Title: GRPEL1 (GrpE protein homolog), Chlorocebus sabaeus

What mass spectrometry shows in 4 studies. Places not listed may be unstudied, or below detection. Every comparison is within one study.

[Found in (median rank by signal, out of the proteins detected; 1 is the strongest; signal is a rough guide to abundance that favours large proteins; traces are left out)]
  COS-7 cells — no. 1200 of 7900 (1 study)
  Vero E6 cells — no. 1700 of 5100 (2 studies, 1000 to 2300)
  Vero E6 cells (Chlorocebus sabaeus with Severe acute respiratory syndrome coronavirus 2) — no. 1600 of 4400 (3 studies, 1000 to 1800)